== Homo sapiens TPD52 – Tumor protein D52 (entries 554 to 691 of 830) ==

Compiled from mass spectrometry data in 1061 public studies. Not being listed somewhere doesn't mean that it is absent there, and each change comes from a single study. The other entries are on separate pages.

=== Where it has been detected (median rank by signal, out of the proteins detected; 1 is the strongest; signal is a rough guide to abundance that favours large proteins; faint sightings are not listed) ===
  urothelial cells  #3600 of 7500 (1 study)
  cultured cancer cells  #3800 of 8300 (1 study)
  hTERT RPE-1 cells  #3700 of 7800 (2 studies, 2000 to 5500)
  urothelial cells (Homo sapiens with BK polyomavirus)  #3700 of 7500 (1 study)
  KGN cells  #2800 of 4200 (2 studies, 2100 to 3400)
  anterior lens capsule  #3200 of 5500 (1 study)
  interventricular septum  #3300 of 5400 (1 study)
  blood outgrowth endothelial cells  #4100 of 8300 (1 study)
  brain endothelial cells  #4100 of 8500 (1 study)
  renal proximal tubular epithelial cells (Homo sapiens with BK polyomavirus)  #4000 of 7500 (1 study)
  kidney tubules  #3200 of 5000 (1 study)
  renal proximal tubular epithelial cells  #4000 of 7500 (1 study)
  DKFZ-BT66 cells  #3500 of 5700 (1 study)
  double-positive cells  #3500 of 5800 (1 study)
  vertebra  #3500 of 5700 (1 study)
  embryoid bodies  #4000 of 7200 (1 study)
  cerebral organoids  #3900 of 6800 (5 studies, 2000 to 4300)
  lung endothelial cells  #4400 of 8500 (1 study)
  testis  #3600 of 5700 (1 study)
  memory T cells  #3600 of 5500 (1 study)
  MAST109 cells  #4500 of 8700 (1 study)
  skin tumor  #4000 of 6500 (1 study)
  KM12L4a cells  #3800 of 5600 (1 study)
  K562 cells  #4400 of 7600 (4 studies, 3600 to 4700)
  mesenchymal stem cells  #4400 of 7500 (1 study)
  monocyte-derived macrophages  #4000 of 5800 (1 study)
  OCI-Ly1 cells  #4700 of 7900 (1 study)
  fibroblasts (Homo sapiens with human cytomegalovirus)  #4300 of 6600 (1 study)
  medulloblastoma tumor  #4900 of 8300 (1 study)
  cardiac endothelial cells  #5200 of 8400 (1 study)

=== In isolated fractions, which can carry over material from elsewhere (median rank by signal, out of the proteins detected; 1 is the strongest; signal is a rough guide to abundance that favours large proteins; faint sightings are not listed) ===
  THP-1 macrophages, lipid droplets  #24 of 1600 (1 study)
  SUM159PT cells, lipid droplets  #27 of 620 (1 study)
  iPSC-derived astrocytes, culture medium  #190 of 3100 (1 study)
  activated naive B cells, organelles  #84 of 470 (1 study)
  hippocampus, RIPA buffer extract  #300 of 4200 (1 study)
  seminal plasma, extracellular vesicles  #230 of 2200 (1 study)
  hippocampus, extracellular vesicles  #160 of 870 (1 study)
  U2OS cells, mitochondrial membranes  #340 of 3600 (1 study)
  MHCC97L cells, culture medium  #190 of 1100 (1 study)
  caudate nucleus, extracellular vesicles  #180 of 840 (1 study)
  prefrontal cortex, extracellular vesicles  #200 of 820 (1 study)
  16HBE14o- cells, extracellular vesicles  #260 of 1200 (1 study)
  brain, total lysate  #270 of 1100 (1 study)
  apoptotic bodies, extracellular vesicles  #390 of 2200 (1 study)
  hippocampus, lysis buffer extract  #570 of 4300 (1 study)
  NGP cells, plasma membrane  #660 of 5500 (1 study)
  PC-3 cells, membranes  #660 of 4600 (1 study)
  PANC-1 cells, culture medium  #520 of 2800 (1 study)
  A549 cells, late endosomes (Homo sapiens with Influenza A virus)  #850 of 7200 (1 study)
  pancreatic cancer cells, culture medium  #370 of 1300 (1 study)
  frontal cortex, aggregate-depleted supernatant  #400 of 1500 (1 study)
  HCT116 cells, cytoplasm  #620 of 3200 (1 study)
  MDA-MB-231 cells, cytosol  #710 of 4200 (1 study)
  HCT116 cells, culture medium  #560 of 2500 (1 study)
  Jurkat cells, extracellular vesicles  #800 of 4600 (1 study)
  SK-N-BE(2)-C cells, plasma membrane  #840 of 4900 (1 study)
  BEAS-2B cells, cytoplasm  #760 of 3800 (1 study)
  white matter, extracellular vesicles  #720 of 3500 (1 study)
  cerebral cortex, synaptoneurosomes  #940 of 5400 (1 study)
  A549 cells, early endosomes (Homo sapiens with Influenza A virus)  #1100 of 7400 (1 study)
  BLaER1 cells, chromatin  #910 of 4800 (1 study)
  NBL-S cells, plasma membrane  #920 of 4800 (1 study)
  U2OS cells, mitochondria-enriched membranes  #870 of 3900 (1 study)
  neuroblastoma xenograft, plasma membrane  #960 of 4400 (1 study)
  retina, RIPA buffer extract  #1000 of 4600 (1 study)
  colorectal cancer organoids, culture medium  #910 of 3700 (1 study)
  HNSCC cell lines, culture medium  #820 of 3000 (1 study)
  LS1034 cells, culture medium  #1200 of 5700 (1 study)
  colorectal cancer cell lines, culture medium  #990 of 4100 (1 study)
  HCT116 cells, membranes  #1000 of 3800 (1 study)
  pancreatic ductal adenocarcinoma cells, secretome  #900 of 3100 (1 study)
  induced pluripotent stem cells, mitochondria-enriched membranes  #930 of 3300 (1 study)
  lung cancer cell lines, culture medium  #1100 of 4100 (1 study)
  NB-EBC1 cells, plasma membrane  #1200 of 5000 (1 study)
  HEK293 cells, cytosol  #990 of 3500 (1 study)
  SW480 cells, culture medium  #1300 of 5100 (1 study)
  angular gyrus, sarkosyl-insoluble fraction  #1600 of 7500 (1 study)
  HEK293 cells, soluble fraction  #1300 of 4300 (1 study)
  retina, lysis buffer extract  #1300 of 4400 (1 study)

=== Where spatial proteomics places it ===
  cytosol  U2OS cells, NCI-H1568 cells, NCI-H2009 cells, NCI-H727 cells, Flp-In 293 cells, iNeurons, HaCaT cells, CFBE41o- cells, A549 cells
  cytosol, including cytoskeleton  HCC827 cells, MCF7 cells, NCI-H322 cells, U251 cells

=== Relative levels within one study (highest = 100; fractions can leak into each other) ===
  haematopoietic and lymphoid cancer cell lines 100, prostate cancer cell lines 98, large intestine cancer cell lines 54, breast cancer cell lines 47, down to soft tissue cancer cell lines 12
  SK-BR-3 cells 100, LCC2 cells 29, HCC1954 cells 28, HCC70 cells 22, down to BT-549 cells 11
  HCC1143 cells 100, HCC38 cells 74, HCC1419 cells 65, MCF7 cells 55, down to MDA-MB-157 cells 18
  HCC2157 cells 100, HCC1937 cells 70, HCC1599 cells 67, SUM185PE cells 50, down to BT-549 cells 32
  hepatocytes 100, Kupffer cells 24, liver sinusoidal endothelial cells 4
  induced pluripotent stem cells 100, embryoid bodies 68, foreskin fibroblasts 28
  HT-29 cells 100, RKO cells 70, induced pluripotent stem cells 34
  Caki-2 cells 100, ECRF24 cells 72, ACHN cells 49, A-498 cells 46, down to Caki-1 cells 37
  SK-MEL-1 cells 100, SH-4 cells 55, A375 cells 33, G-361 cells 31, down to RPMI-7951 cells 14
  SUP-B15 cells 100, MN-60 cells 93, CCRF-SB cells 67, Jurkat cells 62, down to Kasumi-10 cells 12
  TT cells 100, COR-L24 cells 56, SU.86.86 cells 12, KYSE-270 cells 8
  embryonic stem cells 100, 2102Ep cells 65
  Jurkat cells 100, CAL-33 cells 50, HEK293T cells 17, SK-N-AS cells 11
  HCT116 cells 100, U2OS cells 61, HEK293T cells 40, RPE1 cells 6
  NCI-H2030 cells 100, MCF7 cells 82, Jurkat cells 69, A431 cells 62, down to LPS141 cells 29
  U266 cells extracellular vesicles 100, MM.1S cells extracellular vesicles 39, H929 cells extracellular vesicles 4
  colorectal cancer cell lines culture medium 100, lung cancer cell lines culture medium 96, pancreatic cancer cell lines culture medium 70, cancer-associated fibroblasts culture medium 58
  Panc 10.05 cells 100, PANC-1 cells 43, HPAC cells 32, MIA PaCa-2 cells 22, down to SW1990 cells 20
  RKO cells 100, LNCaP cells 69, Jurkat cells 56, U2OS cells 34, down to K562 cells 1
  PLC/PRF/5 cells 100, HLE cells 94, Huh7 cells 93, PH5CH cells 71, down to PH5CH-LTm cells 21
  NCI-H1437 cells culture medium 100, NCI-H1975 cells culture medium 60, NCI-H23 cells culture medium 28
  PANC-1 cells 100, PANC-1 and stellate cell co-culture 84
  KURAMOCHI cells 100, NIH:OVCAR-3 cells 62, OVSAHO cells 58, IGROV1 cells 57, down to ES-2 cells 15
  fractions of neural stem cells: cytosol 100, whole 96, nucleus 23
  MOLM-16 cells 100, NOMO-1 cells 92, K562 cells 18

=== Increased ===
  22Rv1 prostate cancer cells vs benign RWPE-1 cells, both in MEM [human 22Rv1 prostate cancer cells vs human RWPE-1 benign prostate epithelial cells]: 1.8-fold (n=3)
  PR8 virus with NS1 F103/M106 infection vs mock [human A549 cells]: 1.5-fold (n=6)
  about 26 weeks vs about 20 weeks of gestation [albumin-depleted amniotic fluid from pregnant women]: 1.5-fold (n=7)
  about 31-33 weeks vs about 20 weeks of gestation [albumin-depleted amniotic fluid from pregnant women]: 1.6-fold (n=7)
  SARS-CoV-2 infection vs mock [primary human brain astrocytes cultured from healthy cortical tissue]: 1.4-fold (n=3)
  3D culture vs 2D culture [human C3A hepatocellular carcinoma cells]: 1.6-fold (n=3)
  SARS-CoV-2 infection (24 h) vs mock [human Calu-3 cells]: 2-fold (n=3)
  hESC-macrophage engraftment vs no macrophages, day 3 [engineered cardiac microtissues from human embryonic stem cell-derived cardiomyocytes and fibroblasts]: 3-fold (n=7)
  hESC-macrophage engraftment vs no macrophages, day 14 [engineered cardiac microtissues from human embryonic stem cell-derived cardiomyocytes and fibroblasts]: 1.6-fold (n=9)
  differentiated cells vs stem cells [differentiated epithelial cells of human colon organoids grown in vitro vs stem cells of human colon organoids grown in vitro]: 1.5-fold (n=3)
  14 days of differentiation (PBS) vs undifferentiated [human neural stem cells differentiated in culture for 14 days vs human neural stem cells in culture]: 1.9-fold (n=3)
  embryoid body differentiation vs undifferentiated stem cells [embryoid bodies differentiated from human H9 embryonic stem cells vs human H9 embryonic stem cells]: 1.6-fold (n=3)
  embryoid body differentiation vs undifferentiated stem cells [embryoid bodies differentiated from human HS980 embryonic stem cells vs human HS980 embryonic stem cells]: 1.7-fold (n=3)
  Barrett's esophagus vs normal esophagus [esophageal biopsies from humans]: 2-fold (n=5)
  doxycycline-induced EWSR1-FLI1 knockdown vs untreated [human EW-7 Ewing sarcoma cells with doxycycline-inducible EWSR1-FLI1 shRNA]: 2-fold (n=3)
  IFNγ vs untreated, in TAP2 knockout cells [human HAP1 TAP2 knockout cells]: 1.6-fold (n=3)
  MRPS31 knockout vs wild type [human HEK293 cells]: 1.7-fold (n=4)
  MARCHF6 knockout vs non-targeting control [human HEK293T cells]: 1.3-fold (n=3)
  day 20 of HC3X differentiation vs day 0 undifferentiated [human induced pluripotent stem cells undergoing hepatogenic differentiation]: 1.9-fold (n=4)
  HNF4A DNA-binding domain deletion vs wild type, at day 16 [immature hepatocytes (day 16 of differentiation) derived from human embryonic stem cells]: 1.6-fold (n=4)
  elafibranor (5x Cmax, 7 days) vs DMSO vehicle [3D spheroids of primary human hepatocytes]: 2-fold (n=5)
  5 uM alpha-amanitin (24 h) vs DMSO control [secretome (conditioned medium) of human Huh-7 cells]: 1.3-fold (n=2)
  dengue virus 2 infection vs mock, in empty-vector control cells [human Huh7.5 hepatoma cells transduced with lentivirus]: quantified only in control DENV (n=5)
  induced hepatocytes vs iPSCs, both control [induced hepatocytes differentiated from human iPSCs in culture vs human induced pluripotent stem cells]: 1.6-fold (n=5)
  Ngn2-induced neurons (18 days) vs hiPSCs [human hiPSC-derived Ngn2-induced neurons vs human hiPSCs]: 3.6-fold (n=2)
  9 days of differentiation vs undifferentiated iPSCs [human iPSC-derived NGN2-induced glial-free excitatory neurons (igNeurons) differentiated from iPSCs]: 7.5-fold (n=3)
  day 40 neurons vs undifferentiated iPSCs [human iPSC-derived NGN2-induced glial-free excitatory neurons (igNeurons) differentiated from iPSCs]: 4.9-fold (n=3)
  FAM134C-GFP rescue vs double knockout without rescue [human H9 embryonic stem cell-derived induced neurons at day 12 of differentiation]: 1.4-fold (n=3)
  ATG12 knockout vs wild type [human H9 embryonic stem cell-derived induced neurons at day 20 of differentiation]: 1.3-fold (n=4)
  day 7 of neuronal induction vs undifferentiated iPSCs [human iPSC-derived cells carrying doxycycline-inducible NGN2, cultured feeder-free]: 4.1-fold (n=3)
  day 14 of neuronal induction vs undifferentiated iPSCs [human iPSC-derived cells carrying doxycycline-inducible NGN2, cultured feeder-free]: 2.1-fold (n=3)
  iPSC 201B7 vs parental dermal fibroblasts [human induced pluripotent stem cells 201B7 vs human dermal fibroblasts HDF1388 in culture]: quantified only in iPSC (n=3)